== Mus musculus Ketohexokinase (Khk) ==

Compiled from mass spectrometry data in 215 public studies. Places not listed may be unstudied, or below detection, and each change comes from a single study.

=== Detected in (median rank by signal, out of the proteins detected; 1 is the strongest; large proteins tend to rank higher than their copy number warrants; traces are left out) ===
• kidney [no. 260 of 4600 (27 studies, middle half 180 to 460)]
• liver [no. 310 of 4500 (97 studies, middle half 210 to 440)]
• primary hepatocytes [no. 480 of 4900 (2 studies, 300 to 660)]
• hepatocytes [no. 500 of 3600 (6 studies, 190 to 1900)]
• intestine [no. 670 of 6000 (4 studies, 140 to 3300)]
• kidney tubules [no. 690 of 6100 (2 studies, 680 to 700)]
• kidney cortex [no. 440 of 1700 (2 studies, 170 to 710)]
• kidney (Mus musculus with Mouse kidney parvovirus) [no. 500 of 2100 (1 study)]
• jejunum [no. 830 of 4500 (4 studies, 350 to 1900)]
• blood plasma (Mus musculus with Candida albicans) [no. 260 of 450 (1 study)]
• glomerulus [no. 990 of 5100 (4 studies, 600 to 1400)]
• urine [no. 370 of 640 (3 studies, 330 to 380)]
• ileum [no. 1400 of 6100 (1 study)]
• pancreas [no. 1600 of 7400 (2 studies)]
• small intestine epithelium [no. 1400 of 4200 (2 studies, 1400 to 1500)]
• intestinal organoids [no. 1500 of 4400 (2 studies, 1300 to 1700)]
• rectus femoris muscle [no. 1200 of 2700 (1 study)]
• quadriceps muscle [no. 1300 of 3100 (3 studies, 890 to 2000)]
• gastrocnemius muscle [no. 1600 of 4700 (2 studies, 1500 to 1700)]
• small intestine [no. 2000 of 6000 (2 studies, 590 to 3500)]
• peritoneal macrophages [no. 2300 of 6800 (1 study)]
• kidney abscess (Mus musculus with Staphylococcus aureus) [no. 1300 of 2100 (1 study)]
• triceps brachii muscle [no. 1300 of 2000 (1 study)]
• liver sinusoidal endothelial cells [no. 2400 of 6500 (1 study)]
• pancreatic islets [no. 2800 of 8500 (2 studies, 2700 to 2800)]
• soleus muscle [no. 2200 of 4900 (4 studies, 1600 to 3000)]
• hypothalamus [no. 2700 of 6300 (2 studies, 1400 to 4100)]
• muscle [no. 2100 of 3500 (1 study)]
• subcutaneous adipose tissue [no. 2800 of 6200 (2 studies, 1700 to 3800)]
• tibialis anterior muscle [no. 1900 of 2800 (1 study)]
• heart [no. 2600 of 4900 (9 studies, middle half 2100 to 3400)]
• heart left ventricle [no. 2800 of 5100 (1 study)]
• skeletal muscle [no. 2400 of 3800 (5 studies, 1400 to 5000)]
• epididymal white adipose tissue [no. 3100 of 5900 (2 studies, 3000 to 3100)]
• visceral adipose tissue [no. 3200 of 6300 (2 studies, 2100 to 4200)]
• right ventricle [no. 2900 of 5100 (1 study)]
• MH22a cells [no. 3500 of 6300 (1 study)]
• microglia [no. 3600 of 6600 (4 studies, 3300 to 3800)]
• neural retina [no. 3300 of 5300 (1 study)]
• AML cells [no. 3400 of 5600 (1 study)]
• bone marrow inflammatory monocytes [no. 3800 of 6700 (1 study)]
• stomach [no. 4200 of 7700 (1 study)]
• left ventricle [no. 3400 of 4900 (3 studies, 2600 to 3600)]
• sciatic nerve [no. 3900 of 6700 (4 studies, 2800 to 4300)]
• retina [no. 4200 of 7500 (2 studies, 3500 to 4800)]
• N9 microglia [no. 3900 of 6300 (1 study)]
• striatum [no. 4700 of 8300 (2 studies, 4600 to 4700)]
• neuroblastoma tumor [no. 4700 of 8200 (2 studies, 4300 to 5100)]
• dorsal root ganglion [no. 4900 of 8800 (2 studies, 4500 to 5300)]
• cortical astrocytes [no. 4300 of 6500 (1 study)]
• proximal colon [no. 4200 of 5900 (1 study)]
• brain [no. 4500 of 6800 (4 studies, 2300 to 6500)]
• spinal cord macrophages [no. 5000 of 8400 (1 study)]
• colon epithelial cells [no. 4500 of 6800 (1 study)]
• thalamus [no. 5200 of 8800 (1 study)]
• ovary [no. 5100 of 7900 (1 study)]
• cerebral cortex [no. 5100 of 7700 (2 studies, 4300 to 5900)]
• blood progenitor cells [no. 5300 of 8300 (1 study)]
• hippocampus [no. 5300 of 7600 (2 studies, 4700 to 5900)]
• brown adipose tissue [no. 5400 of 7900 (1 study)]
• colon [no. 6000 of 8800 (1 study)]

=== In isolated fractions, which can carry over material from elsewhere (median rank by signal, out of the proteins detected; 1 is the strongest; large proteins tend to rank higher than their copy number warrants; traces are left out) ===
• liver, post-nuclear supernatant [no. 180 of 3800 (1 study)]
• liver, membranes [no. 190 of 3500 (1 study)]
• primary hepatocytes, culture medium [no. 170 of 2900 (1 study)]
• liver, cytoplasm [no. 290 of 6600 (1 study)]
• hepatocytes, culture medium [no. 260 of 1400 (1 study)]
• liver, extracellular vesicles [no. 360 of 1400 (1 study)]
• heart left ventricle, soluble fraction [no. 1400 of 5500 (1 study)]
• kidney, nuclear extract [no. 1600 of 7200 (1 study)]

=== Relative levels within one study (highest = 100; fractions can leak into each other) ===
• liver 100, heart 83, kidney 80, skeletal muscle 75, down to spleen 35
• liver 100, kidney 81, brain 5
• kidney 100
• microglia 100, cultured microglia 27, BV-2 cells 19
• kidney 100, liver 94, brain 9
• kidney 100, liver 60, small intestine 17, skeletal muscle 12, down to bone marrow 4

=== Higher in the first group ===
• cecum of adult female C57BL/6J mice; germ-free vs conventional microbiota: 4.1× (n=7)
• hearts of adult C57BL/6J mice; Alpk3 W1538X mutant (control AAV9) vs wild type: 1.5× (n=5)
• mini-gut organoids grown from mouse Lgr5+ intestinal stem cells in Matrigel; differentiated enterocyte-like state (Wnt inhibition with IWP-2) vs crypt-like state (Wnt stimulation with CHIR99021): 160× (n=3)
• mini-gut organoids grown in Matrigel from mouse Lgr5+ intestinal stem cells; differentiated (Wnt inhibition, IWP-2) vs crypt-like (Wnt stimulation, CHIR99021): 160× (n=3)
• small intestinal organoids from VillinCreER T2 Cdk8 flox/flox Cdk19 knockout mice; 4-OHT-induced Cdk8 deletion (Cdk8/19 knockout) vs ethanol vehicle: 1.5× (n=3)
• kidney of C57BL/6J mice; 4 weeks vs 1 week of age: 7.4× (n=10)
• liver of C57BL/6J mice; 4 weeks vs 1 week of age: 6.9× (n=10)
• mouse MH22a hepatoma cells; tirapazamine-resistant subline (kept in 5 µM tirapazamine) vs parental line: 1.8× (n=3)
• sciatic nerve of C57BL/6J mice; 14-week-old vs 4-week-old females: 1.8× (n=3)

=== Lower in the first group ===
• FACS-sorted blood progenitor cells from mice; GATA-2 -77 enhancer mutant vs wild type: 2.4× (n=3)
• duodenum of adult MCPT5WT x ST2f/f littermate control mice; Hpb infection (day 14) vs naive, in control mice: 3.2× (n=4)
• duodenum of adult MCPT5Cre x ST2f/f mast cell ST2 conditional knockout mice; Hpb infection (day 14) vs naive, in mast cell ST2 cKO mice: 2.7× (n=4)
• heart tissue of mice; heterozygous Chchd10 mutant knock-in vs wild type: 1.5× (n=4)
• immortalized adult-derived mouse microglial (IMG) cells; LPS (24 h) vs untreated, in Kdm5b knockout cells: 1.8× (n=3)
• kidney lysosomal fractions of mice; AEP knockout vs wild type: 1.8× (n=3)
• kidney of adult mice; unilateral ureteral obstruction vs sham operation: 6.4× (n=5)
• kidney of mice with hepatocyte-specific Uox deletion and control mice; liver-specific Uox knockout vs control: 1.8× (n=6)
• Lin-negative leukemia stem cells sorted from spleens of leukemic mice; Slc6a6 (TauT) knockout vs wild type: 1.9× (n=5)
• mitochondria isolated from liver of adult C3H/HeJ mice; DEN-induced tumor vs saline-treated liver: 3.5× (n=8)
• mitochondria isolated from liver of adult C3H/HeJ mice; DEN-induced tumor vs nontumor tissue of DEN-treated mice: 2.8× (n=9)
• liver of mice; CDAHFD vs regular chow: 1.7× (n=6)
• liver of male C57BL/6 mice; CCl4 vs olive oil control: 1.3× (n=3)
• liver of LAP-tTA/tetO-MYC mice; MYC-driven hepatocellular carcinoma (MYC on) vs normal liver (MYC off): 3.4× (n=9)
• liver tissue of adult male C57BL/6N mice on a high-fat diet; IMT vs vehicle, both on a high-fat diet: 1.5× (n=3)
• liver of adult male C57BL/6J mice; high-fat diet alternating with ketogenic diet vs high-fat diet alone: 1.8× (n=2)
• livers of adult female mice after 24 h fasting; hepatocyte Tsc1 knockout with RagA GTP vs wild type: 1.6× (n=4)
• liver of mice; Suox knockout vs wild type: 2.6× (n=5)
• liver of mice; liver-specific Lonp1 knockout vs wild type: 3.6× (n=3)
• liver of mice; long-acting glucagon analogue vs vehicle, chow diet: 1.6× (n=4)
• CD11b-positive microglia isolated from cerebrum of mice; APP NL-G-F knock-in vs wild type, 12 months old: 1.6× (n=3)

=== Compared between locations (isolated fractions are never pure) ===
• Mus musculus; dorsal spinal cord vs dorsal root ganglia: 1.5× higher (n=6)
• Mus musculus; kidney vs brain: 16× higher (n=2)
• Mus musculus; kidney vs brain: 11× higher (n=2)
• Mus musculus nuclear extract; kidney vs liver, ZT4: 2.4× higher (n=3)
• Mus musculus nuclear extract; kidney vs liver, ZT7: 3× higher (n=3)
• Mus musculus; abscess vs cortex, 4 days post infection: 2.8× lower (n=3)
• Mus musculus; Lgr5-high cells vs Lgr5-low cells: 3.6× lower (n=12)
• hepatocytes sorted by CD73 and E-cadherin from mouse liver; lobule layer 8 vs lobule layer 1: 2.2× higher (n=5)
• Mus musculus; liver vs brain: 20× higher (n=2)
• Mus musculus; liver vs brain: 10× higher (n=2)
• Mus musculus; lung vs kidney: quantified only in kidney (n=3)
• Mus musculus membranes; lung vs liver: quantified only in Liver untreated (n=3)
• Mus musculus nuclear extract; lung vs liver, ZT7: quantified only in Liver ZT7 (n=3)
• Mus musculus nuclear extract; lung vs liver, ZT10: quantified only in Liver ZT10 (n=3)
• Mus musculus; pDC vs cDC2: 5.6× higher (n=4)
• heart tissue of mice; right atrium vs right ventricle: 1.7× lower (n=3)